## Negative-mode lipids of human GSC 8-11 glioma stem cells carrying a scrambled shRNA

Patient-derived GSC 8-11 glioblastoma stem-like cells were transduced with a lentiviral scrambled (non-targeting) shRNA and selected with puromycin. They are the control arm of an experiment that silences ACADM, the medium-chain acyl-CoA dehydrogenase of mitochondrial fatty acid beta-oxidation. Cell pellets were extracted and analysed by reversed-phase LC-MS in negative ion mode, which favours free fatty acids and anionic phospholipids such as PI, PS, PG and cardiolipin.

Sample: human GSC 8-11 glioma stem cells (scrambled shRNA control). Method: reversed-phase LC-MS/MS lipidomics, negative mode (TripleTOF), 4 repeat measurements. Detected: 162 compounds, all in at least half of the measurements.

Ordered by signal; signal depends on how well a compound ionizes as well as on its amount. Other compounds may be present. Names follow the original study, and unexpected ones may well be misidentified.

Rank,Metabolite
1,FA 16:0
2,FA 18:0
3,PI 38:4
4,PE P-38:4
5,PI 38:3
6,FA 18:1
7,PE P-38:5
8,PE 36:1
9,PS 36:1
10,PE P-40:4
11,PS 40:5
12,PG 34:1
13,PE P-38:3
14,PE 38:3
15,PI 40:5
16,PS 40:6
17,PE 40:4
18,PI 36:4
19,PI 38:5
20,PE P-40:6
21,PI 34:1
22,PS 40:4
23,PG 36:2
24,PE P-38:6
25,PI 36:3
26,PS 38:3
27,PG 36:0
28,PE P-36:2
29,PG 36:1
30,FA 20:0
31,PG 38:4
32,PS 38:4
33,Arachidonic acid
34,PS 36:2
35,PI 36:2
36,FA 18:2
37,CL 68:2
38,CL 74:7
39,PE P-38:2
40,FA 24:0
41,PS 34:1
42,PE P-42:5
43,PG 36:3
44,PG 38:5
45,FA 20:2
46,PE P-42:4
47,PS 38:2
48,PG 40:7
49,FA 22:3
50,PI 40:4
51,PE P-38:1
52,FA 24:1
53,FA 22:0
54,PG 38:3
55,FA 20:1
56,CL 70:3
57,PI 36:1
58,PE P-42:6
59,CL 70:5
60,PE 38:2
61,PI 40:6
62,PG 34:2
63,PG 40:5
64,PG 36:4
65,CL 70:2
66,CL 72:6
67,CL 74:9
68,FA 22:1
69,PG 38:6
70,CL 74:1
71,CL 70:4
72,PG 40:6
73,CL 68:3
74,LPE 18:0
75,PG 44:9
76,CL 72:5
77,CL 66:3
78,PI 34:2
79,CL 72:7
80,PS 40:1
81,PE 42:4
82,CL 68:1
83,PE P-40:1
84,PI 32:1
85,PI 38:6
86,PE 32:0
87,CL 72:4
88,PE P-36:0
89,PG 40:8
90,PE 42:7
91,PE 34:3
92,FA 22:2
93,PS 42:1
94,PG 38:2
95,PG 42:7
96,PG 36:5
97,PG 42:9
98,CL 72:3
99,PG 34:3
100,PS 40:2
101,PE P-33:0
102,CL 66:2
103,PG 32:1
104,CL 70:6
105,PE 33:1
106,PI 32:0
107,PG 42:8
108,PE 38:7
109,CL 68:4
110,PE P-38:0
111,CL 74:6
112,PS 36:3
113,FA 24:2
114,CL 70:1
115,PG 42:10
116,PE 39:4
117,CL 66:1
118,PE 39:5
119,LPE 20:4
120,PE 37:4
121,PG 32:0
122,CL 68:5
123,CL 78:13
124,CL 72:8
125,PE 34:4
126,PG 38:7
127,PE 36:6
128,PG 44:11
129,PE 36:0
130,LPE 22:5
131,CL 62:1
132,PE 40:8
133,CL 72:2
134,PS 38:5
135,PG 44:12
136,FA 24:3
137,CL 74:11
138,PE P-30:0
139,CL 64:1
140,PE 44:4
141,CL 74:5
142,PS 34:2
143,PE 39:6
144,PE 39:3
145,PS 38:6
146,CL 76:8
147,PS 36:4
148,PS 32:1
149,PG 44:10
150,PE 37:1
151,PG 33:0
152,PE 37:3
153,PG 33:1
154,LPE 22:6
155,CL 66:4
156,CL 76:9
157,CL 78:11
158,PE P-31:0
159,PE 33:0
160,PE 35:0
161,PE 35:3
162,LPE 20:5

Free palmitic and stearic acids lead the list, followed by PI 38:4, the arachidonate-containing species typical of mammalian cell membranes. Ethanolamine plasmalogens (PE P-) are prominent. Many cardiolipin species are detected, as expected from mitochondria in whole cells. The four replicates are technical splits of a single cell pellet, not independent cultures.